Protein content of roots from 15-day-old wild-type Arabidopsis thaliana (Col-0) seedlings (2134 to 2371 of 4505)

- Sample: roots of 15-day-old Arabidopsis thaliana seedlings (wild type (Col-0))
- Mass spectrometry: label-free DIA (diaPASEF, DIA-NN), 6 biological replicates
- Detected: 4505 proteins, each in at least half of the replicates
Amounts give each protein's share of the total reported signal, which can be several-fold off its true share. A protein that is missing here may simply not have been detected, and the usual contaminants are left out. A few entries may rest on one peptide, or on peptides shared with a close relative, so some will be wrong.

2134. GLP10 – Germin-like protein subfamily 2 member 4 — 67 ppm
2135. At1g48610 – Putative DNA-binding protein At1g48610 — 67 ppm
2136. BETAA-AD – Beta-adaptin-like protein A — 67 ppm
2137. PABN1 – Polyadenylate-binding protein 1 — 67 ppm
2138. SRP19 – Signal recognition particle 19 kDa protein — 67 ppm
2139. MDAR4 – Monodehydroascorbate reductase 4, peroxisomal — 67 ppm
2140. SE – Serrate RNA effector molecule — 67 ppm
2141. ISA3 – Isoamylase 3, chloroplastic — 67 ppm
2142. ACX2 – Acyl-coenzyme A oxidase 2, peroxisomal — 67 ppm
2143. EMB2360 – Glutathione reductase, chloroplastic — 67 ppm
2144. EIF2A – Eukaryotic translation initiation factor 2 subunit alpha — 67 ppm
2145. HSP70-16 – Heat shock 70 kDa protein 16 — 67 ppm
2146. AHL19 – AT-hook motif nuclear-localized protein 19 — 67 ppm
2147. CBP20 – Nuclear cap-binding protein subunit 2 — 67 ppm
2148. I-2 – Protein phosphatase inhibitor 2 — 67 ppm
2149. CID12 – Polyadenylate-binding protein-interacting protein 12 — 67 ppm
2150. CAR10 – Protein C2-DOMAIN ABA-RELATED 10 — 66 ppm
2151. CYCLASE2 – Cyclase-like protein 2 — 66 ppm
2152. LPCAT2 – Lysophospholipid acyltransferase 2 — 66 ppm
2153. GAUT8 – Galacturonosyltransferase 8 — 66 ppm
2154. GRH1 – GRR1-like protein 1 — 66 ppm
2155. ENT1 – Equilibrative nucleotide transporter 1 — 66 ppm
2156. PECT1 – Ethanolamine-phosphate cytidylyltransferase — 66 ppm
2157. BCAT4 – Methionine aminotransferase BCAT4 — 66 ppm
2158. GGAT1 – Glutamate--glyoxylate aminotransferase 1 — 66 ppm
2159. PHOX4 – Protein PHOX4 — 66 ppm
2160. UBA2A – UBP1-associated protein 2A — 66 ppm
2161. PAP6 – Plastid-lipid-associated protein 6, chloroplastic — 66 ppm
2162. GCD1 – Small ribosomal subunit protein mS75 — 66 ppm
2163. HEMB1 – Delta-aminolevulinic acid dehydratase 1, chloroplastic — 66 ppm
2164. OSM34 – Osmotin-like protein OSM34 — 66 ppm
2165. AMPD – AMP deaminase — 66 ppm
2166. UGT71C5 – UDP-glycosyltransferase 71C5 — 66 ppm
2167. AER – NADPH-dependent oxidoreductase 2-alkenal reductase — 66 ppm
2168. PER15 – Peroxidase 15 — 66 ppm
2169. KEA2 – K(+) efflux antiporter 2, chloroplastic — 66 ppm
2170. CWINV3 – Beta-fructofuranosidase, insoluble isoenzyme CWINV3 — 66 ppm
2171. RABA5C – Ras-related protein RABA5c — 66 ppm
2172. IMPDH – Inosine-5'-monophosphate dehydrogenase 1 — 66 ppm
2173. ABCC4 – ABC transporter C family member 4 — 65 ppm
2174. SCD2 – Coiled-coil domain-containing protein SCD2 — 65 ppm
2175. At2g19790 – AP-4 complex subunit sigma — 65 ppm
2176. At3g23300 – Probable methyltransferase PMT1 — 65 ppm
2177. IVD – Isovaleryl-CoA dehydrogenase, mitochondrial — 65 ppm
2178. APS4 – ATP sulfurylase 4, chloroplastic — 65 ppm
2179. CYP71B13 – Cytochrome P450 71B13 — 65 ppm, seen in 5 of 6
2180. PER1/PER2 – Peroxidase 1 — 65 ppm
2181. At2g33840 – Tyrosine--tRNA ligase 1, cytoplasmic — 65 ppm
2182. BAK1 – BRASSINOSTEROID INSENSITIVE 1-associated receptor kinase 1 — 65 ppm
2183. BGLU24 – Beta-glucosidase 24 — 65 ppm
2184. FAAH – Fatty acid amide hydrolase — 65 ppm
2185. ANN3 – Annexin D3 — 65 ppm
2186. GGP3 – Gamma-glutamyl peptidase 3 — 65 ppm
2187. CCD1 – Carotenoid 9,10(9',10')-cleavage dioxygenase 1 — 65 ppm
2188. LACS7 – Long chain acyl-CoA synthetase 7, peroxisomal — 64 ppm
2189. ASE2 – Amidophosphoribosyltransferase 2, chloroplastic — 64 ppm
2190. IMP1B – Mitochondrial ATP-independent inner membrane protease subunit 2 — 64 ppm
2191. RABA4B – Ras-related protein RABA4b — 64 ppm
2192. RABA4C – Ras-related protein RABA4c — 64 ppm
2193. GEM – GLABRA2 expression modulator — 64 ppm
2194. SEC23B – Protein transport protein SEC23 B — 64 ppm
2195. FAO4B – Long-chain-alcohol oxidase FAO4B — 64 ppm
2196. ABCF4 – ABC transporter F family member 4 — 64 ppm
2197. PLC2 – Phosphoinositide phospholipase C 2 — 64 ppm
2198. OSCA2.4 – Hyperosmolality-gated Ca2+ permeable channel 2.4 — 64 ppm
2199. AAPT2 – Choline/ethanolaminephosphotransferase 2 — 64 ppm
2200. DIR2/DIR17/DIR21 – Dirigent protein 2 — 64 ppm
2201. MOCS2 – Molybdopterin synthase catalytic subunit — 64 ppm
2202. NAP1;2 – Nucleosome assembly protein 1;2 — 64 ppm
2203. NMT3 – Phosphoethanolamine N-methyltransferase 3 — 64 ppm
2204. OPR3 – 12-oxophytodienoate reductase 3 — 64 ppm
2205. AIG2C – Protein AIG2 C — 64 ppm
2206. RBSK – Ribokinase — 63 ppm
2207. RTNLB2 – Reticulon-like protein B2 — 63 ppm, seen in 5 of 6
2208. SPS4 – Sucrose-phosphate synthase 4 — 63 ppm
2209. ATR2 – NADPH--cytochrome P450 reductase 2 — 63 ppm
2210. CB5-A – Cytochrome b5 isoform A — 63 ppm
2211. PSL4 – Glucosidase 2 subunit beta — 63 ppm
2212. SPS3 – Probable sucrose-phosphate synthase 3 — 63 ppm
2213. UGT76E4 – UDP-glycosyltransferase 76E4 — 63 ppm
2214. HEN2 – DExH-box ATP-dependent RNA helicase DExH10 — 63 ppm
2215. VPS35A – Vacuolar protein sorting-associated protein 35A — 63 ppm
2216. USP – UDP-sugar pyrophosphorylase — 63 ppm
2217. CSN4 – COP9 signalosome complex subunit 4 — 63 ppm
2218. ADF4 – Actin-depolymerizing factor 4 — 63 ppm
2219. RFS6 – Probable galactinol--sucrose galactosyltransferase 6 — 63 ppm
2220. At5g10920 – Argininosuccinate lyase, chloroplastic — 63 ppm
2221. At3g59020 – Importin beta-like SAD2 homolog — 63 ppm
2222. GPX3 – Probable glutathione peroxidase 3, mitochondrial — 63 ppm
2223. TGA5 – Transcription factor TGA5 — 62 ppm
2224. AVPL1 – Pyrophosphate-energized membrane proton pump 2 — 62 ppm
2225. PAP1 – Probable plastid-lipid-associated protein 1, chloroplastic — 62 ppm
2226. XXT2 – Xyloglucan 6-xylosyltransferase 2 — 62 ppm
2227. SAL3 – Probable 3'(2'),5'-bisphosphate nucleotidase 3 — 62 ppm
2228. SCP2 – Sterol carrier protein 2 — 62 ppm
2229. PBB2 – Proteasome subunit beta type-7-B — 62 ppm
2230. OVA6 – Proline--tRNA ligase, chloroplastic/mitochondrial — 62 ppm
2231. At3g62310 – Probable pre-mRNA-splicing factor ATP-dependent RNA helicase DEAH2 — 62 ppm
2232. MCU2 – Calcium uniporter protein 2, mitochondrial — 62 ppm
2233. PSP – Phosphoserine phosphatase, chloroplastic — 62 ppm
2234. CRWN1 – Protein CROWDED NUCLEI 1 — 62 ppm
2235. SCYL2B – SCY1-like protein 2 B — 62 ppm
2236. HMGB5 – High mobility group B protein 5 — 62 ppm
2237. UGT74F2 – UDP-glycosyltransferase 74F2 — 62 ppm
2238. EPSIN1 – Clathrin interactor EPSIN 1 — 62 ppm
2239. RH30 – DEAD-box ATP-dependent RNA helicase 30 — 62 ppm
2240. MVP1 – Inactive GDSL esterase/lipase-like protein 25 — 62 ppm
2241. PFD4 – Prefoldin subunit 4 — 62 ppm
2242. RTNLB8 – Reticulon-like protein B8 — 62 ppm
2243. RAD23A – Probable ubiquitin receptor RAD23a — 62 ppm
2244. CESA10 – Probable cellulose synthase A catalytic subunit 10 [UDP-forming] — 62 ppm
2245. At3g15260 – Probable protein phosphatase 2C 39 — 62 ppm
2246. CPX1 – Coproporphyrinogen-III oxidase 1, chloroplastic — 61 ppm
2247. RHIP1 – RGS1-HXK1-interacting protein 1 — 61 ppm
2248. At1g51820 – Probable LRR receptor-like serine/threonine-protein kinase At1g51820 — 61 ppm
2249. ECH2 – Enoyl-CoA hydratase 2, peroxisomal — 61 ppm
2250. GSNAP – Gamma-soluble NSF attachment protein — 61 ppm
2251. CSN7 – COP9 signalosome complex subunit 7 — 61 ppm
2252. ATJ15 – Chaperone protein dnaJ 15 — 61 ppm
2253. BXL6 – Probable beta-D-xylosidase 6 — 61 ppm
2254. RPS11B – Small ribosomal subunit protein uS17y — 61 ppm
2255. AGD5 – ADP-ribosylation factor GTPase-activating protein AGD5 — 61 ppm
2256. PRMT13 – Probable histone-arginine methyltransferase 1.3 — 61 ppm
2257. ND6 – NADH-ubiquinone oxidoreductase chain 6 — 61 ppm
2258. RDL2 – Probable cysteine protease RDL2 — 61 ppm
2259. SPPA – Serine protease SPPA, chloroplastic — 61 ppm
2260. At1g64390 – Endoglucanase 6 — 61 ppm
2261. FAD2 – Delta(12)-fatty-acid desaturase — 61 ppm
2262. SYT5 – Synaptotagmin-5 — 61 ppm
2263. At5g02560 – Probable histone H2A.4 — 61 ppm
2264. CYB – Transmembrane emp24 domain-containing protein p24delta4 — 61 ppm
2265. KIN5D – Kinesin-like protein KIN-5D — 61 ppm
2266. RH12 – DEAD-box ATP-dependent RNA helicase 12 — 61 ppm
2267. At3g23620 – Ribosome production factor 2 homolog — 61 ppm
2268. CSU2 – Protein COP1 SUPPRESSOR 2 — 61 ppm
2269. At5g16150 – Plastidic glucose transporter 4 — 60 ppm
2270. At1g60750 – Probable aldo-keto reductase 6 — 60 ppm
2271. DSK2A – Ubiquitin domain-containing protein DSK2a — 60 ppm
2272. ACR11 – ACT domain-containing protein ACR11 — 60 ppm
2273. PES1 – Phytyl ester synthase 1, chloroplastic — 60 ppm
2274. ARAC4/ARAC5 – Rac-like GTP-binding protein ARAC4 — 60 ppm
2275. RPN13 – 26S proteasome regulatory subunit RPN13 — 60 ppm
2276. At2g18990 – Thioredoxin domain-containing protein 9 homolog — 60 ppm
2277. GSTL1 – Glutathione S-transferase L1 — 60 ppm
2278. At3g26560 – Probable pre-mRNA-splicing factor ATP-dependent RNA helicase DEAH5 — 60 ppm
2279. At3g50520 – Phosphoglycerate mutase-like protein 4 — 60 ppm
2280. EXA1 – Protein ESSENTIAL FOR POTEXVIRUS ACCUMULATION 1 — 60 ppm
2281. EIN2 – Ethylene-insensitive protein 2 — 60 ppm
2282. COG8 – Conserved oligomeric Golgi complex subunit 8 — 60 ppm
2283. PK – Pyridoxal kinase — 60 ppm
2284. GET3C – ATPase GET3C — 60 ppm
2285. RCCR – Red chlorophyll catabolite reductase, chloroplastic — 59 ppm
2286. CSLE1 – Cellulose synthase-like protein E1 — 59 ppm
2287. ARASP – Membrane metalloprotease ARASP, chloroplastic — 59 ppm
2288. AAE7 – Acetate/butyrate--CoA ligase AAE7, peroxisomal — 59 ppm
2289. At1g79260 – Peroxynitrite isomerase Rv2717c — 59 ppm
2290. At2g26730 – Probable inactive receptor kinase At2g26730 — 59 ppm
2291. ARGAH1 – Arginase 1, mitochondrial — 59 ppm
2292. COAD – Phosphopantetheine adenylyltransferase — 59 ppm
2293. FKBP17-2 – Peptidyl-prolyl cis-trans isomerase FKBP17-2, chloroplastic — 59 ppm
2294. NPF5.15 – Protein NRT1/ PTR FAMILY 5.15 — 59 ppm, seen in 5 of 6
2295. REC2 – Protein REDUCED CHLOROPLAST COVERAGE 2 — 59 ppm
2296. PEP7 – Elicitor peptide 7 — 59 ppm
2297. NUP1 – Nuclear pore complex protein NUP1 — 59 ppm
2298. AGD3 – ADP-ribosylation factor GTPase-activating protein AGD3 — 59 ppm
2299. CLC-C – Chloride channel protein CLC-c — 59 ppm
2300. DPMS1 – Dolichol-phosphate mannosyltransferase subunit 1 — 59 ppm
2301. HMT-2 – Homocysteine S-methyltransferase 2 — 59 ppm
2302. P4H1 – Prolyl 4-hydroxylase 1 — 59 ppm
2303. SPS2 – Probable sucrose-phosphate synthase 2 — 59 ppm
2304. CAS1 – Cycloartenol synthase — 59 ppm
2305. At2g28450 – Zinc finger CCCH domain-containing protein 24 — 59 ppm
2306. U2AF35B – Splicing factor U2af small subunit B — 59 ppm
2307. TPS30 – Terpenoid synthase 30 — 59 ppm
2308. CKL2 – Casein kinase 1-like protein 2 — 59 ppm
2309. At5g42100 – Glucan endo-1,3-beta-glucosidase 10 — 59 ppm
2310. PP2A3 – Serine/threonine-protein phosphatase PP2A-3 catalytic subunit — 59 ppm
2311. CSN8 – COP9 signalosome complex subunit 8 — 58 ppm
2312. BGLU30 – Beta-glucosidase 30 — 58 ppm, seen in 4 of 6
2313. PIP2-3 – Aquaporin PIP2-3 — 58 ppm
2314. CID4 – Polyadenylate-binding protein-interacting protein 4 — 58 ppm
2315. TFCB – Tubulin-folding cofactor B — 58 ppm
2316. SNX1 – Sorting nexin 1 — 58 ppm
2317. FATA2 – Oleoyl-acyl carrier protein thioesterase 2, chloroplastic — 58 ppm
2318. ECT3 – YTH domain-containing protein ECT3 — 58 ppm
2319. At5g06290 – 2-Cys peroxiredoxin BAS1-like, chloroplastic — 58 ppm
2320. GYRA – DNA gyrase subunit A, chloroplastic/mitochondrial — 58 ppm
2321. CAR7 – Protein C2-DOMAIN ABA-RELATED 7 — 58 ppm
2322. JAL10 – Jacalin-related lectin 10 — 58 ppm
2323. At5g58090 – Glucan endo-1,3-beta-glucosidase 6 — 58 ppm
2324. AGM2 – Arabinogalactan O-methyltransferase 2 — 58 ppm
2325. LIG1 – DNA ligase 1 — 58 ppm
2326. At1g19450 – Sugar transporter ERD6-like 4 — 58 ppm
2327. VAMP714 – Vesicle-associated membrane protein 714 — 58 ppm
2328. TIM23-2 – Mitochondrial import inner membrane translocase subunit TIM23-2 — 57 ppm
2329. SEC6 – Exocyst complex component SEC6 — 57 ppm
2330. AK1 – Aspartokinase 1, chloroplastic — 57 ppm
2331. RPT4A – 26S proteasome regulatory subunit 10B homolog A — 57 ppm
2332. CLPR4 – ATP-dependent Clp protease proteolytic subunit-related protein 4, chloroplastic — 57 ppm
2333. TIM50 – Mitochondrial import inner membrane translocase subunit TIM50 — 57 ppm
2334. NRPB10 – DNA-directed RNA polymerases II, IV and V subunit 10 — 57 ppm
2335. TPLATE – Protein TPLATE — 57 ppm
2336. RPS4 – Small ribosomal subunit protein uS4m — 57 ppm
2337. MEFG1 – Elongation factor G-1, mitochondrial — 57 ppm
2338. CYTB5-C – Cytochrome B5 isoform C — 57 ppm
2339. SUFE1 – SufE-like protein 1, chloroplastic/mitochondrial — 57 ppm
2340. At1g60770 – Large ribosomal subunit protein mL101 (rPPR4) — 57 ppm
2341. UGT73B2 – UDP-glucosyl transferase 73B2 — 57 ppm
2342. PUX10 – Plant UBX domain-containing protein 10 — 57 ppm
2343. PI4KA1 – Phosphatidylinositol 4-kinase alpha 1 — 57 ppm
2344. UGT71C1 – Flavonol 3-O-glucosyltransferase UGT71C1 — 57 ppm
2345. MPK6 – Mitogen-activated protein kinase 6 — 57 ppm
2346. ERDJ3B – DnaJ protein ERDJ3B — 57 ppm
2347. OEP161 – Outer envelope pore protein 16-1, chloroplastic — 57 ppm
2348. SCPL34 – Serine carboxypeptidase-like 34 — 57 ppm
2349. REIL1 – Cytoplasmic 60S subunit biogenesis factor REI1 homolog 1 — 57 ppm
2350. CDC5 – Cell division cycle 5-like protein — 57 ppm
2351. TAT – Tyrosine aminotransferase — 57 ppm
2352. EIF4E1 – Eukaryotic translation initiation factor 4E-1 — 57 ppm
2353. ACA7 – Putative calcium-transporting ATPase 7, plasma membrane-type — 57 ppm
2354. CXE18 – Probable carboxylesterase 18 — 57 ppm
2355. NOL – Chlorophyll(ide) b reductase NOL, chloroplastic — 56 ppm
2356. FRO4 – Ferric reduction oxidase 4 — 56 ppm
2357. ICDH – Peroxisomal isocitrate dehydrogenase [NADP] — 56 ppm
2358. At4g26870 – Aspartate--tRNA ligase 1, cytoplasmic — 56 ppm
2359. MNS2 – Mannosyl-oligosaccharide 1,2-alpha-mannosidase MNS2 — 56 ppm
2360. CFIS2 – Pre-mRNA cleavage factor Im 25 kDa subunit 2 — 56 ppm
2361. INVB – Probable alkaline/neutral invertase B — 56 ppm
2362. WLIN2A – LIM domain-containing protein WLIM2a — 56 ppm
2363. MDC12.19 – Protein GET4 — 56 ppm
2364. GRV2 – DnaJ homolog subfamily C GRV2 — 56 ppm
2365. BGAL8 – Beta-galactosidase 8 — 56 ppm
2366. DER1 – Derlin-1 — 56 ppm
2367. IWS1 – Protein IWS1 homolog 1 — 56 ppm
2368. NFYC9/NFYC3 – Nuclear transcription factor Y subunit C-9 — 56 ppm
2369. AP17 – AP-2 complex subunit sigma — 56 ppm
2370. CSN2 – COP9 signalosome complex subunit 2 — 56 ppm
2371. ABCG40 – ABC transporter G family member 40 — 56 ppm